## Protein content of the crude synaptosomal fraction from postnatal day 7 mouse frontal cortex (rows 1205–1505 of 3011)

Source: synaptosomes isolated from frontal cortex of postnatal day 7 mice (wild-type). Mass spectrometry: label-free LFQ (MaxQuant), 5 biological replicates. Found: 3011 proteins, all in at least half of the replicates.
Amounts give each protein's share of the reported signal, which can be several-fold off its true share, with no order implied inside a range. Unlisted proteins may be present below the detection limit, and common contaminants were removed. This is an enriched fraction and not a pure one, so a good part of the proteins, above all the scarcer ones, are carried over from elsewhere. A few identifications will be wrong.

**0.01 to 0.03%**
gene name	protein	known location
Abhd12	Lysophosphatidylserine lipase ABHD12	endoplasmic reticulum and mitochondrion
Abr	Active breakpoint cluster region-related protein	cell projection and dendritic spine
Acadsb	Short/branched chain specific acyl-CoA dehydrogenase, mitochondrial	mitochondrion
Acot9	Acyl-coenzyme A thioesterase 9, mitochondrial	mitochondrion
Acsbg1	Long-chain-fatty-acid--CoA ligase ACSBG1	cytoplasm and cytoplasmic vesicle
Adgrl3	Adhesion G protein-coupled receptor L3	cell membrane and postsynaptic cell membrane
Adrm1	Proteasomal ubiquitin receptor ADRM1	cytoplasm and nucleus
Afp	Alpha-fetoprotein	secreted
Agpat1	1-acyl-sn-glycerol-3-phosphate acyltransferase alpha	endoplasmic reticulum
Ahnak	AHNAK nucleoprotein	
Ak3	GTP:AMP phosphotransferase AK3, mitochondrial	mitochondrion
Aldh18a1	Delta-1-pyrroline-5-carboxylate synthase	mitochondrion
Aldh6a1	Methylmalonate-semialdehyde/malonate-semialdehyde dehydrogenase [acylating], mitochondrial	mitochondrion
Anxa2	Annexin A2	secreted and extracellular space
Anxa5	Annexin A5	
Ap1g1	AP-1 complex subunit gamma-1	Golgi and cytoplasmic vesicle
Ap3m1	AP-3 complex subunit mu-1	Golgi and cytoplasmic vesicle membrane
Arcn1	Coatomer subunit delta	cytoplasm and Golgi
Arhgap35	Rho GTPase-activating protein 35	cytoplasm and cytoskeleton
Armc1	Armadillo repeat-containing protein 1	cytoplasm and mitochondrion
Armc10	Armadillo repeat-containing protein 10	endoplasmic reticulum and mitochondrion
Aspscr1	Tether containing UBX domain for GLUT4	endomembrane system and endoplasmic reticulum
Atp8a1	Phospholipid-transporting ATPase IA	cytoplasmic vesicle and secretory vesicle
Bax	Apoptosis regulator BAX	mitochondrion and cytoplasm
Bcl2l13	Bcl-2-like protein 13	mitochondrion
Brox	BRO1 domain-containing protein BROX	nucleus
Bzw1	eIF5-mimic protein 2	
Ca2	Carbonic anhydrase 2	cytoplasm and cell membrane
Cadm1	Cell adhesion molecule 1	cell membrane and synaptic cell membrane
Calu	Calumenin	endoplasmic reticulum and Golgi
Capn2	Calpain-2 catalytic subunit	cytoplasm and cell membrane
Cbx3	Chromobox protein homolog 3	nucleus
Ccdc47	PAT complex subunit CCDC47	endoplasmic reticulum and rough endoplasmic reticulum membrane
Cnn3	Calponin-3	
Cnpy2	Protein canopy homolog 2	endoplasmic reticulum
Cntfr	Ciliary neurotrophic factor receptor subunit alpha	cell membrane
Comtd1	Catechol O-methyltransferase domain-containing protein 1	membrane
Copb2	Coatomer subunit beta'	cytoplasm and cytosol
Copg1	Coatomer subunit gamma-1	cytoplasm and cytosol
Coro1b	Coronin-1B	cytoplasm and cytoskeleton
Cox6a1	Cytochrome c oxidase subunit 6A1, mitochondrial	mitochondrion
Cpd	Carboxypeptidase D	cell membrane
Cpne2	Copine-2	cytoplasm and nucleus
Cracd	Capping protein-inhibiting regulator of actin dynamics	cytoplasm and cytosol
Cul3	Cullin-3	nucleus and Golgi
Dcakd	Dephospho-CoA kinase domain-containing protein	
Dctn6	Dynactin subunit 6	cytoplasm and cytoskeleton
Decr1	2,4-dienoyl-CoA reductase [(3E)-enoyl-CoA-producing], mitochondrial	mitochondrion
Denr	Density-regulated protein	cytoplasm
Dmxl2	DmX-like protein 2	cytoplasmic vesicle and secretory vesicle
Dnajc11	DnaJ homolog subfamily C member 11	mitochondrion
Dnm1	Dynamin-1	
Dynll2	Dynein light chain 2, cytoplasmic	cytoplasm and cytoskeleton
Edc4	Enhancer of mRNA-decapping protein 4	cytoplasm and p-body
Efnb2	Ephrin-B2	cell membrane and cell junction
Eif1ax/Eif1a	Eukaryotic translation initiation factor 1A, X-chromosomal	cytoplasm
Eif2a	Eukaryotic translation initiation factor 2A	
Eif3c	Eukaryotic translation initiation factor 3 subunit C	cytoplasm
Eif3l	Eukaryotic translation initiation factor 3 subunit L	cytoplasm
Eloc	Elongin-C	nucleus
Elp1	Elongator complex protein 1	cytoplasm and nucleus
Emd	Emerin	nucleus
Epha4	Ephrin type-A receptor 4	cell membrane and cell projection
Evi5l	Ecotropic viral integration site 5 like	
Exoc5	Exocyst complex component 5	cytoplasm and midbody
Exoc8	Exocyst complex component 8	cytoplasm and perinuclear region
Ezr	Ezrin	apical cell membrane and cell projection
Fcgbp	Mucin-2	
Fdft1	Squalene synthase	endoplasmic reticulum
Fhl1	Four and a half LIM domains protein 1	cytoplasm and nucleus
Fubp1	Far upstream element-binding protein 1	nucleus
Gabra3	Gamma-aminobutyric acid receptor subunit alpha-3	postsynaptic cell membrane and cell membrane
Gak	Cyclin-G-associated kinase	cytoplasm and perinuclear region
Gart	Trifunctional purine biosynthetic protein adenosine-3	
Gde1	Glycerophosphodiester phosphodiesterase 1	cell membrane and cytoplasmic vesicle membrane
Gfap	Glial fibrillary acidic protein	cytoplasm
Gorasp2	Golgi reassembly-stacking protein 2	Golgi and endoplasmic reticulum
Gpx4	Phospholipid hydroperoxide glutathione peroxidase GPX4	mitochondrion and cytoplasm
Grk2	Beta-adrenergic receptor kinase 1	cytoplasm and cell membrane
Hepacam	Hepatic and glial cell adhesion molecule	cytoplasm and cell membrane
Hmgb2	High mobility group protein B2	nucleus and chromosome
Hmgb3	High mobility group protein B3	nucleus and chromosome
Iars1	Isoleucine--tRNA ligase, cytoplasmic	cytoplasm and cytosol
Idi1	Isopentenyl-diphosphate Delta-isomerase 1	peroxisome
Inpp4a	Inositol polyphosphate-4-phosphatase type I A	early endosome membrane and recycling endosome membrane
Ipo7	Importin-7	cytoplasm and nucleus
Kif13b	Kinesin-like protein	
Kif1a	Kinesin-like protein KIF1A	cytoplasm and cytoskeleton
Kif21a	Kinesin-like protein KIF21A	cytoplasm and cytoskeleton
Klc2	Kinesin light chain 2	cytoplasm and cytoskeleton
Kras	GTPase KRas	cell membrane and endomembrane system
Lamtor1	Ragulator complex protein LAMTOR1	lysosome and late endosome membrane
Lars1	Leucine--tRNA ligase, cytoplasmic	cytoplasm
Lgals1	Galectin-1	secreted and extracellular space
Lmtk3	Serine/threonine-protein kinase LMTK3	membrane and cell projection
Lpcat1	Lysophosphatidylcholine acyltransferase 1	endoplasmic reticulum and Golgi
Lrrc47	Leucine-rich repeat-containing protein 47	
Map1s	Microtubule-associated protein 1S	nucleus and cytoplasm
Map2k1	Dual specificity mitogen-activated protein kinase kinase 1	cytoplasm and cytoskeleton
Mapk8ip3	C-Jun-amino-terminal kinase-interacting protein 3	cytoplasm and Golgi
Mblac2	Acyl-coenzyme A thioesterase MBLAC2	endoplasmic reticulum and cell membrane
Metap2	Methionine aminopeptidase 2	cytoplasm
Micos13	MICOS complex subunit MIC13	mitochondrion
Myl6	Myosin light polypeptide 6	
Nae1	NEDD8-activating enzyme E1 regulatory subunit	cell membrane
Nans	N-acetylneuraminate-9-phosphate synthase	cytoplasm
Ndrg2	Protein NDRG2	cytoplasm and perinuclear region
Ndufa7	NADH dehydrogenase [ubiquinone] 1 alpha subcomplex subunit 7	mitochondrion
Ndufc2	NADH dehydrogenase [ubiquinone] 1 subunit C2	mitochondrion
Necab1	N-terminal EF-hand calcium-binding protein 1	cytoplasm
Nefl	Neurofilament light polypeptide	cell projection and axon
Nlgn2	Neuroligin-2	cell membrane and postsynaptic cell membrane
Nmt2	Glycylpeptide N-tetradecanoyltransferase 2	cytoplasm and membrane
Nudcd3	NudC domain-containing protein 3	
Nudt2	Bis(5'-nucleosyl)-tetraphosphatase [asymmetrical]	
Ociad1	OCIA domain-containing protein 1	endosome
Ogt	UDP-N-acetylglucosamine--peptide N-acetylglucosaminyltransferase 110 kDa subunit	cytoplasm and nucleus
Pak2	Serine/threonine-protein kinase PAK 2	cytoplasm and nucleus
Pak3	Serine/threonine-protein kinase PAK 3	cytoplasm
Pals2	Protein PALS2	membrane
Pcbp4	Poly(rC)-binding protein 4	cytoplasm
Pcyox1	Prenylcysteine oxidase 1	lysosome
Pdhx	Pyruvate dehydrogenase protein X component, mitochondrial	mitochondrion
Pgap1	GPI inositol-deacylase	endoplasmic reticulum
Pgrmc2	Membrane-associated progesterone receptor component 2	membrane and nucleus
Pkp4	Plakophilin-4	cell junction and desmosome
Plec	Plectin	cytoplasm and cytoskeleton
Ppfia2	Liprin-alpha-2	cytoplasm and cell surface
Ppfia3	Liprin-alpha-3	cytoplasm and cytoplasmic vesicle
Ppil1	Peptidyl-prolyl cis-trans isomerase-like 1	nucleus
Ppp2r5b	Serine/threonine-protein phosphatase 2A 56 kDa regulatory subunit beta isoform	cytoplasm
Ppp2r5d	Serine/threonine-protein phosphatase 2A 56 kDa regulatory subunit	
Ppp5c	Serine/threonine-protein phosphatase 5	nucleus and cytoplasm
Prepl	Prolyl endopeptidase-like	cytoplasm and cytosol
Prkar1b	cAMP-dependent protein kinase type I-beta regulatory subunit	cell membrane
Prkca	Protein kinase C alpha type	cytoplasm and cell membrane
Prmt1	Protein arginine N-methyltransferase 1	nucleus and nucleoplasm
Prmt5	Protein arginine N-methyltransferase 5	cytoplasm and nucleus
Prpsap2	Phosphoribosyl pyrophosphate synthase-associated protein 2	
Prr36	Proline rich 36	
Prrc2c	Protein PRRC2C	cytoplasm and stress granule
Psap	Prosaposin	secreted and lysosome
Psmd8	26S proteasome non-ATPase regulatory subunit 8	
Ptk2b	Protein-tyrosine kinase 2-beta	cytoplasm and perinuclear region
Ptprd	Receptor-type tyrosine-protein phosphatase delta	membrane
Ptrh2	Peptidyl-tRNA hydrolase 2, mitochondrial	mitochondrion
Rab21	Ras-related protein Rab-21	endoplasmic reticulum and Golgi
Rab4a	Ras-related protein Rab-4A	membrane and cytoplasm
Rap2a	Ras-related protein Rap-2a	midbody and cell projection
Rasgrp2	RAS guanyl-releasing protein 2	cytoplasm and cytosol
Rgma	Repulsive guidance molecule A	cell membrane
Rhot1	Mitochondrial Rho GTPase 1	mitochondrion
Rnmt	mRNA cap guanine-N(7) methyltransferase	nucleus
Rpl35	Large ribosomal subunit protein uL29	cytoplasm
RTRAF	RNA transcription, translation and transport factor protein	nucleus and cytoplasm
Rufy3	RUN and FYVE domain containing 3	
Ruvbl1	RuvB-like 1	nucleus and nucleoplasm
Sar1b	Small COPII coat GTPase SAR1B	endoplasmic reticulum and Golgi
Scfd1	Sec1 family domain-containing protein 1	cytoplasm and endoplasmic reticulum
Sec13	Protein SEC13 homolog	cytoplasmic vesicle and copii-coated vesicle membrane
Sec31a	Protein transport protein Sec31A	cytoplasm and cytoplasmic vesicle
Sh3gl1	Endophilin-A2	cytoplasm and early endosome membrane
Sh3glb2	Endophilin-B2	cytoplasm
Shmt2	Serine hydroxymethyltransferase, mitochondrial	mitochondrion and cytoplasm
Slc27a4	Long-chain fatty acid transport protein 4	endoplasmic reticulum
Slc32a1	Vesicular inhibitory amino acid transporter	cytoplasmic vesicle membrane and presynapse
Slc4a10	Sodium-driven chloride bicarbonate exchanger	basolateral cell membrane and apical cell membrane
Slirp	SRA stem-loop-interacting RNA-binding protein, mitochondrial	mitochondrion and nucleus
Sms	Spermine synthase	
Snrpd1	Small nuclear ribonucleoprotein Sm D1	cytoplasm and cytosol
Snrpe	Small nuclear ribonucleoprotein E	cytoplasm and cytosol
Snx1	Sorting nexin-1	endosome membrane and Golgi
Snx16	Sorting nexin-16	early endosome membrane and late endosome membrane
Snx2	Sorting nexin-2	early endosome membrane and cell projection
Sparcl1	SPARC-like protein 1	secreted and extracellular space
Spryd4	SPRY domain-containing protein 4	
Srgap2	SLIT-ROBO Rho GTPase-activating protein 2	cell membrane and cell projection
Srgap3	SLIT-ROBO Rho GTPase-activating protein 3	
Srpk2	SRSF protein kinase 2	cytoplasm and nucleus
Srprb	Signal recognition particle receptor subunit beta	endoplasmic reticulum
Srsf1	Serine/arginine-rich splicing factor 1	cytoplasm and nucleus
Srsf2	Serine/arginine-rich splicing factor 2	nucleus and nucleoplasm
Stum	Protein stum homolog	membrane
Syn3	Synapsin-3	cytoplasmic vesicle and secretory vesicle
Syt2	Synaptotagmin-2	cytoplasmic vesicle and secretory vesicle
Tars1	Threonine--tRNA ligase 1, cytoplasmic	cytoplasm
Tbcb	Tubulin-folding cofactor B	cytoplasm and cytoskeleton
Tln2	Talin-2	cytoplasm and cell junction
Tm9sf2	Transmembrane 9 superfamily member 2	endosome membrane and Golgi
Tm9sf4	Transmembrane 9 superfamily member 4	membrane and Golgi
Tmem163	Transmembrane protein 163	cytoplasmic vesicle and secretory vesicle
Tnpo2	Transportin-2	cytoplasm and nucleus
Tnr	Tenascin-R	secreted and extracellular space
Tollip	Toll-interacting protein	cytoplasm and endosome
Tom1l2	TOM1-like protein 2	
Trim28	Transcription intermediary factor 1-beta	nucleus
Tsg101	Tumor susceptibility gene 101 protein	cytoplasm and early endosome membrane
Tsnax	Translin-associated protein X	cytoplasm and perinuclear region
Txndc12	Thioredoxin domain-containing protein 12	endoplasmic reticulum
Ubxn1	UBX domain-containing protein 1	cytoplasm
Uchl5	Ubiquitin carboxyl-terminal hydrolase isozyme L5	cytoplasm and nucleus
Uggt1	UDP-glucose:glycoprotein glucosyltransferase 1	endoplasmic reticulum
Usp9x	Ubiquitin carboxyl-terminal hydrolase 9X	cytoplasm and cytosol
Vat1l	Synaptic vesicle membrane protein VAT-1 homolog-like	
Vps28	Vacuolar protein sorting-associated protein 28 homolog	cell membrane and late endosome membrane
Vta1	Vacuolar protein sorting-associated protein VTA1 homolog	cytoplasm and endosome membrane
Wdr13	WD repeat-containing protein 13	nucleus

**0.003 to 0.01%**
symbol	description	known location
Aacs	Acetoacetyl-CoA synthetase	cytoplasm and cytosol
Aarsd1	Alanyl-tRNA editing protein Aarsd1	cytoplasm
Acadm	Medium-chain specific acyl-CoA dehydrogenase, mitochondrial	mitochondrion
Ahsg	Alpha-2-HS-glycoprotein	secreted
Akr7a2	Aflatoxin B1 aldehyde reductase member 2	mitochondrion and Golgi
Amer2	APC membrane recruitment protein 2	cell membrane
Apmap	Adipocyte plasma membrane-associated protein	membrane
Arf6	ADP-ribosylation factor 6	cytoplasm and cytosol
Arhgef2	Rho guanine nucleotide exchange factor 2	cytoplasm and cytoskeleton
Atl2	Atlastin-2	endoplasmic reticulum
Atox1	Copper transport protein ATOX1	
Cab39	Calcium-binding protein 39	cytoplasm
Carhsp1	Calcium-regulated heat stable protein 1	cytoplasm and p-body
Cbarp	Voltage-dependent calcium channel beta subunit-associated regulatory protein	cytoplasmic vesicle and secretory vesicle
Cd47	Leukocyte surface antigen CD47	
Cnp	2',3'-cyclic-nucleotide 3'-phosphodiesterase	membrane and melanosome
Cops4	COP9 signalosome complex subunit 4	cytoplasm and nucleus
Cops8	COP9 signalosome complex subunit 8	cytoplasm and nucleus
Cpne4	Copine-4	
Csnk1e	Casein kinase I isoform epsilon	cytoplasm and nucleus
Csnk2a2	Casein kinase II subunit alpha'	nucleus and cytoplasm
Ctps1	CTP synthase 1	cytoplasm and cytosol
Cttnbp2	Cortactin-binding protein 2	cytoplasm and cell cortex
Dag1	Dystroglycan 1	secreted and extracellular space
Dbn1	Drebrin	cytoplasm and cell projection
Dcaf7	DDB1- and CUL4-associated factor 7	cytoplasm and nucleus
Ddb1	DNA damage-binding protein 1	cytoplasm and nucleus
Ddx17	Probable ATP-dependent RNA helicase DDX17	nucleus and nucleolus
Dtd1	D-aminoacyl-tRNA deacylase 1	nucleus and cytoplasm
Dusp3	Dual specificity protein phosphatase 3	nucleus and cytoplasm
Eci2	Enoyl-CoA delta isomerase 2	mitochondrion and peroxisome
Eif3j1/Eif3j2	Eukaryotic translation initiation factor 3 subunit J-A	cytoplasm
Eif5b	Eukaryotic translation initiation factor 5B	cytoplasm
Eif6	Eukaryotic translation initiation factor 6	cytoplasm and nucleus
Elp3	Elongator complex protein 3	cytoplasm and nucleus
Emc2	ER membrane protein complex subunit 2	endoplasmic reticulum
Emc8	ER membrane protein complex subunit 8	endoplasmic reticulum
Etfdh	Electron transfer flavoprotein-ubiquinone oxidoreductase, mitochondrial	mitochondrion
Exoc3	Exocyst complex component 3	cytoplasm and perinuclear region
Fads1	Acyl-CoA (8-3)-desaturase	endoplasmic reticulum and mitochondrion
Fam120c	Constitutive coactivator of PPAR-gamma-like protein 2	
Fbxo41	F-box only protein 41	
Fkbp1b	Peptidyl-prolyl cis-trans isomerase FKBP1B	cytoplasm and sarcoplasmic reticulum
G6pdx	Glucose-6-phosphate 1-dehydrogenase X	cytoplasm and cytosol
Gabrb3	Gamma-aminobutyric acid receptor subunit beta-3	postsynaptic cell membrane and cell membrane
Gapvd1	GTPase-activating protein and VPS9 domain-containing protein 1	membrane and endosome
Gucy1b1	Guanylate cyclase soluble subunit beta-1	cytoplasm
Hectd4	HECT domain E3 ubiquitin protein ligase 4	
Hip1r	Huntingtin-interacting protein 1-related protein	cytoplasm and perinuclear region
Hnrnpdl	Heterogeneous nuclear ribonucleoprotein D-like	nucleus and cytoplasm
Hnrnpf	Heterogeneous nuclear ribonucleoprotein F	nucleus and nucleoplasm
Hspa4l	Heat shock 70 kDa protein 4L	cytoplasm and nucleus
Huwe1	E3 ubiquitin-protein ligase HUWE1	cytoplasm and nucleus
Ipo9	Importin-9	cytoplasm and nucleus
Itgb1	Integrin beta-1	cell membrane and cell projection
Larp1	La-related protein 1	cytoplasm and cytoplasmic granule
Lgalsl	Galectin-related protein	
Lman2	Vesicular integral-membrane protein VIP36	Golgi
Mccc2	Methylcrotonoyl-CoA carboxylase beta chain, mitochondrial	mitochondrion
Mlec	Malectin	endoplasmic reticulum
Mrps23	Small ribosomal subunit protein mS23	mitochondrion
Myo1b	Unconventional myosin-Ib	
Nampt	Nicotinamide phosphoribosyltransferase	nucleus and cytoplasm
Ndufb6	NADH dehydrogenase [ubiquinone] 1 beta subcomplex subunit 6	mitochondrion
Nfu1	NFU1 iron-sulfur cluster scaffold homolog, mitochondrial	mitochondrion and cytoplasm
Nit2	Omega-amidase NIT2	cytoplasm
Ogfr	Opioid growth factor receptor	cytoplasm and nucleus
Pgm1	Phosphoglucomutase-1	cytoplasm
Prrc2a	Protein PRRC2A	cytoplasm and nucleus
Pycr2	Pyrroline-5-carboxylate reductase 2	cytoplasm and mitochondrion
Qars1	Glutamine--tRNA ligase	cytoplasm and cytosol
Rab31	Ras-related protein Rab-31	early endosome and Golgi
Rab9b	Ras-related protein Rab-9B	cell membrane and cytoplasmic vesicle
Rangap1	Ran GTPase-activating protein 1	cytoplasm and nucleus
Rbx1	E3 ubiquitin-protein ligase RBX1	cytoplasm and nucleus
Relch	RAB11-binding protein RELCH	recycling endosome and Golgi
Rnf214	RING finger protein 214	
Sacm1l	Phosphatidylinositol-3-phosphatase SAC1	endoplasmic reticulum and Golgi
Sec24c	SEC24 homolog C, COPII coat complex component	
Serpine2	Glia-derived nexin	secreted and extracellular space
Sez6l2	Seizure 6-like protein 2	cell membrane and endoplasmic reticulum
Sgpl1	Sphingosine-1-phosphate lyase 1	endoplasmic reticulum
Snx12	Sorting nexin-12	membrane
Specc1l	Cytospin-A	cytoplasm and cytoskeleton
Tpd52	Tumor protein D52	
Tsfm	Elongation factor Ts, mitochondrial	mitochondrion
Ttc5	Tetratricopeptide repeat protein 5	nucleus and cytoplasm
Ttll12	Tubulin--tyrosine ligase-like protein 12	cytoplasm and midbody
U2af1/U2af1l4	Splicing factor U2AF 35 kDa subunit	nucleus
Vcan	Versican core protein	secreted and extracellular space
Vps4a	Vacuolar protein sorting-associated protein 4A	late endosome membrane and midbody
Vps50	Syndetin	recycling endosome and membrane
Wdr6	tRNA (34-2'-O)-methyltransferase regulator WDR6	cytoplasm
Zc3h15	Zinc finger CCCH domain-containing protein 15	cytoplasm and nucleus